Pals1-APEX2 versus cytosolic NES-APEX2 proximity proteome in dog MDCK-II cells in low calcium

Dog MDCK-II kidney epithelial cells expressing Pals1-APEX2-EGFP were kept overnight in low calcium, which disassembles cell-cell junctions. Proteins near the bait were then biotinylated with biotin-phenol and hydrogen peroxide and captured on streptavidin beads. The comparison is against cells expressing APEX2 with a nuclear export signal, which labels the general cytoplasm. Pals1 is a scaffold of the Crumbs complex that marks the future apical-lateral border.

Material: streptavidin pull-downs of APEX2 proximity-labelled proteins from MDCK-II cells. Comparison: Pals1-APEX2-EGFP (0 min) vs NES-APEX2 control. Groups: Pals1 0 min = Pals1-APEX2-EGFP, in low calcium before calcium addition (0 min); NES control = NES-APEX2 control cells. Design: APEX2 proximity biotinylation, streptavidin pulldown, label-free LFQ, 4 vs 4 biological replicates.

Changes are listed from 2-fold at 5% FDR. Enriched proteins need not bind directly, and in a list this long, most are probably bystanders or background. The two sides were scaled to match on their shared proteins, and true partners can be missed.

Of 2097 proteins tested, 166 were enriched.

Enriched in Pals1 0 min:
- PALS1, Protein PALS1 [E2QY99]: 56-fold, 4/4 agree
- SCAF1, SR-related CTD associated factor 1 [J9NXB8]: 13-fold, 4/4 agree
- AGR2, Anterior gradient 2, protein disulphide isomerase family member [F1PUR5]: 12-fold, 3/3 agree
- ANXA11, Annexin [A0A5F4DHG6]: 9.7-fold, 4/4 agree
- RALA, Small monomeric GTPase [J9NX28]: 9-fold, 4/4 agree
- RAB25, Ras-related protein Rab-25 [E2RQ15]: 8.6-fold, 4/4 agree
- RAB11B, RAB11B, member RAS oncogene family [J9JHN1]: 7.5-fold, 4/4 agree
- PALM, Paralemmin [F1PCI6]: 7.3-fold, 4/4 agree
- ANXA7, Annexin [E2QXD1]: 7.3-fold, 4/4 agree
- MISP, Mitotic spindle positioning [J9NX80]: 7.3-fold, 4/4 agree
- RALB, Small monomeric GTPase [E2RLB2]: 6.5-fold, 4/4 agree
- ANXA4, Annexin A4 [P50994]: 6.5-fold, 4/4 agree
- ANXA13, Annexin [A0A5F4BQU8]: 5.4-fold, 4/4 agree
- PATJ, InaD-like protein [E2QYC9]: 5.1-fold, 4/4 agree
- PODXL, Podocalyxin [Q52S86]: 4.7-fold, 4/4 agree
- SNAP23, Synaptosomal-associated protein [E2R516]: 4.7-fold, 4/4 agree
- RAB8A, Ras-related protein Rab-8A [P61007]: 4.7-fold, 4/4 agree
- RPS25, 40S ribosomal protein S25 [E2RS49]: 4.6-fold, 4/4 agree
- PRPF4B, PRP4 pre-mRNA-processing factor 4 homolog [A0A5F4CCY3]: 4.6-fold, 4/4 agree
- MSN, Moesin [A0A5F4D4F1]: 4.6-fold, 4/4 agree
- PLSCR1, Phospholipid scramblase [A0A5F4CCM2]: 4.6-fold, 4/4 agree
- SLC9A3R1, Na(+)/H(+) exchange regulatory cofactor NHE-RF [E2RGF3]: 4.5-fold, 4/4 agree
- MED22, SURF6 domain-containing protein [A0A5F4DGH7]: 4.5-fold, 4/4 agree
- S100A8, Calcyclin [E2R5P5]: 4.3-fold, 4/4 agree
- RRAS, RAS related [E2R5G6]: 4.3-fold, 4/4 agree
- GNAQ, Guanine nucleotide-binding protein G(q) subunit alpha [Q28294]: 4.3-fold, 4/4 agree
- CRYAB, Alpha(B)-crystallin [E2RNB6]: 4.2-fold, 3/3 agree
- RP2, Protein XRP2 [E2RK13]: 4.1-fold, 3/3 agree
- S100A14, S100 calcium binding protein A14 [E2RP88]: 4.1-fold, 4/4 agree
- RPS17, Small ribosomal subunit protein eS17 [P63273]: 4-fold, 4/4 agree
- PDCD6, Programmed cell death 6 [F1Q1H3]: 4-fold, 3/3 agree
- ARRDC1, Arrestin domain containing 1 [F1Q1C9]: 3.9-fold, 4/4 agree
- ANXA5, Annexin [E2RQ14]: 3.9-fold, 4/4 agree
- CYSTM1, Cysteine-rich and transmembrane domain-containing protein 1 [E2R299]: 3.9-fold, 3/3 agree
- GNA14, G protein subunit alpha 14 [J9NSZ5]: 3.9-fold, 4/4 agree
- CLTB, Clathrin light chain [A0A5F4D2Q2]: 3.9-fold, 4/4 agree
- SON, Uncharacterized protein [E2RRP5]: 3.8-fold, 4/4 agree
- EFNB1, Ephrin B1 [E2QSB5]: 3.8-fold, 4/4 agree
- NQO1, NAD(P)H quinone dehydrogenase 1 [F1PBZ4]: 3.8-fold, 4/4 agree
- RAB11FIP5, RAB11 family interacting protein 5 [F1PTR8]: 3.7-fold, 4/4 agree
- SNX3, Sorting nexin 3 [A0A5F4D220]: 3.6-fold, 4/4 agree
- TBC1D10A, TBC1 domain family member 10A [F1PV12]: 3.6-fold, 4/4 agree
- ATOX1, Copper transport protein ATOX1 [Q9TT99]: 3.5-fold, 3/3 agree
- CEACAM28, CEA cell adhesion molecule 1 [Q004B2]: 3.5-fold, 3/3 agree
- GNAI3, G protein subunit alpha i3 [F1P6Q0]: 3.3-fold, 4/4 agree
- RAP2C, Ras-related protein Rap-2 [F1PPL6]: 3.3-fold, 4/4 agree
- MUC1, Mucin 1, cell surface associated [F1Q3G6]: 3.2-fold, 4/4 agree
- RAB3D, Ras-related protein Rab-3 [E2RHH4]: 3.1-fold, 4/4 agree
- E2RRD2, H15 domain-containing protein: 3.1-fold, 4/4 agree
- NUDT3, Nudix hydrolase 3 [E2RHG5]: 3.1-fold, 4/4 agree
- GNAS, Guanine nucleotide-binding protein G(s) subunit alpha [P63091]: 3.1-fold, 4/4 agree
- RPL11, 60S ribosomal protein L11 [A0A5F4BW72]: 3.1-fold, 4/4 agree
- EZR, FERM domain-containing protein [E2RSI6]: 3.1-fold, 4/4 agree
- RDX, Radixin [A0A5F4DF75]: 3.1-fold, 4/4 agree
- LASP1, LIM and SH3 domain protein 1 [A0A5F4BQZ0]: 3.1-fold, 4/4 agree
- GUK1, Guanylate kinase [F1PTF0]: 3.1-fold, 3/3 agree
- CDC42, Cell division control protein 42 homolog [P60952]: 3-fold, 4/4 agree
- J9P0D3, 40S ribosomal protein S2: 3-fold, 3/3 agree
- E2RHH8, ATP synthase subunit d, mitochondrial: 3-fold, 4/4 agree
- STAP2, Signal transducing adaptor family member 2 [E2R1E5]: 3-fold, 3/3 agree
- RAC1, Ras-related C3 botulinum toxin substrate 1 [P62999]: 2.9-fold, 4/4 agree
- PHPT1, 14 kDa phosphohistidine phosphatase [E2R1M6]: 2.9-fold, 4/4 agree
- LIMA1, LIM domain and actin binding 1 [A0A5F4D8A5]: 2.9-fold, 4/4 agree
- SRC, Tyrosine-protein kinase [E2RSH8]: 2.9-fold, 4/4 agree
- NRAS, Uncharacterized protein [F1PHV7]: 2.9-fold, 3/3 agree
- PSMD9, 26S proteasome non-ATPase regulatory subunit 9 [E2R0R1]: 2.9-fold, 4/4 agree
- TBCA, Tubulin-specific chaperone A [F1PVY1]: 2.9-fold, 4/4 agree
- C7H1orf116, Chromosome 7 C1orf116 homolog [E2R2G0]: 2.8-fold, 4/4 agree
- VAT1, Vesicle amine transport 1 [F1PAG5]: 2.8-fold, 4/4 agree
- RPS20, 40S ribosomal protein S20 [J9P9Z7]: 2.8-fold, 4/4 agree
- PPP1R18, Protein phosphatase 1 regulatory subunit 18 [F6UZI3]: 2.8-fold, 4/4 agree
- SRI, Sorcin [E2RI17]: 2.8-fold, 4/4 agree
- RAB11FIP1, RAB11 family interacting protein 1 [J9NWU6]: 2.8-fold, 4/4 agree
- TAGLN, Transgelin [E2RAE8]: 2.8-fold, 4/4 agree
- RPS5, Ribosomal protein S5 [E2RIQ8]: 2.7-fold, 4/4 agree
- FAM104A, Family with sequence similarity 104 member A [E2RN69]: 2.7-fold, 4/4 agree
- MARCKSL1, MARCKS like 1 [F6Y4A3]: 2.7-fold, 4/4 agree
- C12H6orf132, Chromosome 12 C6orf132 homolog [J9PBJ6]: 2.7-fold, 4/4 agree
- LOC100686488, Glutathione transferase [E2RPC2]: 2.6-fold, 3/3 agree
- STX7, Syntaxin 7 [A0A5F4C0Q1]: 2.6-fold, 4/4 agree
- PEF1, Penta-EF-hand domain containing 1 [J9P0W4]: 2.6-fold, 3/3 agree
- UFC1, Ubiquitin-fold modifier-conjugating enzyme 1 [E2RM60]: 2.6-fold, 3/3 agree
- CD151, Tetraspanin [E2RPA8]: 2.6-fold, 3/3 agree
- S100A10, Calpactin I light chain [E2RGM0]: 2.6-fold, 4/4 agree
- CLDN4, Claudin [E2RNC2]: 2.6-fold, 4/4 agree
- CD9, Tetraspanin [F1PQM7]: 2.6-fold, 4/4 agree
- DYRK1B, Dual specificity tyrosine phosphorylation regulated kinase 1B [F1PKR6]: 2.6-fold, 4/4 agree
- RHOG, Ras homolog family member G [E2R020]: 2.5-fold, 4/4 agree
- PLS1, Plastin 1 [E2QWB2]: 2.5-fold, 4/4 agree
- EPCAM, Epithelial cell adhesion molecule [F1Q1M9]: 2.5-fold, 4/4 agree
- PSMF1, Proteasome inhibitor PI31 subunit [A0A5F4D7L7]: 2.5-fold, 3/3 agree
- RPS10, S10_plectin domain-containing protein [E2RGQ5]: 2.5-fold, 3/3 agree
- RHOC, Uncharacterized protein [E2RMM5]: 2.5-fold, 3/3 agree
- PLIN3, Perilipin [E2R125]: 2.5-fold, 4/4 agree
- SEPTIN8, Septin-8 [A0A5F4D5E9]: 2.4-fold, 3/3 agree
- BAIAP2, Brain-specific angiogenesis inhibitor 1-associated protein 2 [F1PRE0]: 2.4-fold, 4/4 agree
- CXADR, CXADR Ig-like cell adhesion molecule [J9P8H0]: 2.4-fold, 4/4 agree
- ANXA2, Annexin A2 [Q6TEQ7]: 2.4-fold, 4/4 agree
- BCAM, Basal cell adhesion molecule [A0A5F4CFG4]: 2.4-fold, 4/4 agree
- LOC487150, Malignant T-cell-amplified sequence [J9P226]: 2.4-fold, 3/3 agree
- H4-16, Histone H4 [F2Z4N2]: 2.4-fold, 4/4 agree
- RPS12, 40S ribosomal protein S12 [E2R4N7]: 2.4-fold, 4/4 agree
- TTN, Titin [F1PV45]: 2.4-fold, 3/3 agree
- RPS3, Small ribosomal subunit protein uS3 [E2RH47]: 2.4-fold, 4/4 agree
- PIH1D1, PIH1 domain containing 1 [A0A5F4D1C9]: 2.4-fold, 3/3 agree
- SNAP29, Synaptosome associated protein 29 [E2RBC7]: 2.4-fold, 4/4 agree
- UBE2H, Ubiquitin conjugating enzyme E2 H [E2RJH3]: 2.4-fold, 3/3 agree
- PACSIN2, Protein kinase C and casein kinase substrate in neurons 2 [F1PUE2]: 2.3-fold, 4/4 agree
- EPHB2, Receptor protein-tyrosine kinase [A0A5F4CQA8]: 2.3-fold, 4/4 agree
- RAP1A, RAP1A, member of RAS oncogene family [E2R2M7]: 2.3-fold, 4/4 agree
- HSPB1, Heat shock protein beta-1 [P42929]: 2.3-fold, 4/4 agree
- RPS7, 40S ribosomal protein S7 [E2R8A8]: 2.3-fold, 4/4 agree
- CSTB, Cystatin B [F1PS73]: 2.3-fold, 4/4 agree
- RPS18, Small ribosomal subunit protein uS13 [Q5TJE9]: 2.3-fold, 4/4 agree
- IDH1, Isocitrate dehydrogenase [F1PZA1]: 2.3-fold, 4/4 agree
- WIPF2, WAS/WASL interacting protein family member 2 [F1Q272]: 2.3-fold, 4/4 agree
- F11R, Junctional adhesion molecule 1 [F1PP71]: 2.3-fold, 4/4 agree
- LGALS1, Galectin [A0A5F4BNM9]: 2.3-fold, 4/4 agree
- IST1, IST1 homolog [A0A5F4CVY4]: 2.3-fold, 4/4 agree
- COPZ1, Coatomer subunit zeta [A0A5F4CUN7]: 2.3-fold, 4/4 agree
- F2Z4N1, Uncharacterized protein: 2.2-fold, 4/4 agree
- EVPL, Envoplakin [J9JH91]: 2.2-fold, 4/4 agree
- RRM2, Ribonucleotide reductase regulatory subunit M2 [E2R7H9]: 2.2-fold, 4/4 agree
- EPS8L1, EPS8 like 1 [E2QUI7]: 2.2-fold, 4/4 agree
- PEX19, Peroxin-19 [E2RNC4]: 2.2-fold, 3/3 agree
- ADI1, 1,2-dihydroxy-3-keto-5-methylthiopentene dioxygenase [H9GW79]: 2.2-fold, 4/4 agree
- CRIP2, Cysteine rich protein 2 [F1PP40]: 2.2-fold, 4/4 agree
- CLINT1, Clathrin interactor 1 [J9P2S1]: 2.2-fold, 4/4 agree
- RPL5, Ribosomal protein L5 [A0A5F4C1P4]: 2.2-fold, 4/4 agree
- RAB10, Ras-related protein Rab-10 [P24409]: 2.2-fold, 4/4 agree
- CLIC4, Chloride intracellular channel protein [E2RGI4]: 2.2-fold, 4/4 agree
- EIF4B, Eukaryotic translation initiation factor 4B [E2RKS4]: 2.2-fold, 4/4 agree
- ANAPC2, Anaphase-promoting complex subunit 2 [A0A5F4DE07]: 2.2-fold, 3/3 agree
- PRDX5, Thioredoxin-dependent peroxiredoxin [F1PFI3]: 2.2-fold, 3/3 agree
- SELENBP1, Selenium binding protein 1 [F1PNH6]: 2.2-fold, 4/4 agree
- DBN1, Drebrin 1 [J9NXT9]: 2.2-fold, 4/4 agree
- CAPNS1, Calcium-activated neutral proteinase small subunit [J9NT23]: 2.2-fold, 4/4 agree
- OCIAD1, OCIA domain containing 1 [A0A5F4D6W8]: 2.1-fold, 2/2 agree
- PPP1CA, Serine/threonine-protein phosphatase PP1-alpha catalytic subunit [Q8WMS6]: 2.1-fold, 4/4 agree
- F6XLB5, PDZ domain-containing protein: 2.1-fold, 4/4 agree
- MYO1B, Myosin IB [A0A5F4DFU7]: 2.1-fold, 3/3 agree
- GNB2, G protein subunit beta 2 [E2RD95]: 2.1-fold, 4/4 agree
- AHR, Aryl hydrocarbon receptor [A0A5F4CFW8]: 2.1-fold, 3/3 agree
- RAB7A, Ras-related protein Rab-7a [P18067]: 2.1-fold, 4/4 agree
- AKAP17A, Uncharacterized protein [J9JHP7]: 2.1-fold, 3/3 agree
- CLIC2, Chloride intracellular channel protein [J9P6I3]: 2.1-fold, 4/4 agree
- SYAP1, Synapse associated protein 1 [E2RQL3]: 2.1-fold, 4/4 agree
- RPL35, 60S ribosomal protein L35 [A0A5F4D4E3]: 2.1-fold, 3/3 agree
- BAIAP2L1, BAI1 associated protein 2 like 1 [F1PWE6]: 2.1-fold, 4/4 agree
- SWAP70, Switching B cell complex subunit SWAP70 [F1P9B2]: 2.1-fold, 3/3 agree
- SEC61B, Protein transport protein Sec61 subunit beta [P60467]: 2.1-fold, 4/4 agree
- ENSA, Endosulfine alpha [A0A5F4CX07]: 2.1-fold, 4/4 agree
- EHBP1, EH domain binding protein 1 [A0A5F4CIM9]: 2.1-fold, 4/4 agree
- FKBP1A, Peptidylprolyl isomerase [F1PWN3]: 2-fold, 3/3 agree
- J9NZQ3, V-type proton ATPase subunit G: 2-fold, 4/4 agree
- ADAM9, ADAM metallopeptidase domain 9 [E2R508]: 2-fold, 4/4 agree
- SRSF11, Serine and arginine rich splicing factor 11 [A0A5F4BSR4]: 2-fold, 4/4 agree
- WBP2, WW domain binding protein 2 [E2RFA4]: 2-fold, 4/4 agree
- CRK, CRK proto-oncogene, adaptor protein [E2QWD3]: 2-fold, 4/4 agree
- SLC4A2, Anion exchange protein [A0A5F4CT13]: 2-fold, 4/4 agree
- PRPS1, Phosphoribosyl pyrophosphate synthetase 1 [A0A5F4DFG9]: 2-fold, 4/4 agree
- GDI1, Rab GDP dissociation inhibitor alpha [O97555]: 2-fold, 4/4 agree

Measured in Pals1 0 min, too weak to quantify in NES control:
- CCDC30, Coiled-coil domain containing 30 [E2R179]: 4/4 replicates
- RDH11, Retinol dehydrogenase 11 [A0A5F4C364]: 4/4 replicates
- CSAD, Cysteine sulfinic acid decarboxylase [F1PKT4]: 4/4 replicates
- CLDN2, Claudin-2 [Q95KM6]: 4/4 replicates

Besides the bait and its Crumbs-complex partner PATJ, the enriched proteins include apical trafficking GTPases (Rab25, Rab11B, Rab8A, RalA, RalB), several annexins, podocalyxin, moesin and NHERF1, which fits apical-membrane precursor compartments that form while junctions are disassembled. The largest single enrichment is the nuclear-speckle protein SRRM2, with SCAF1 also high, which is unexpected for an apical scaffold and should be viewed with caution.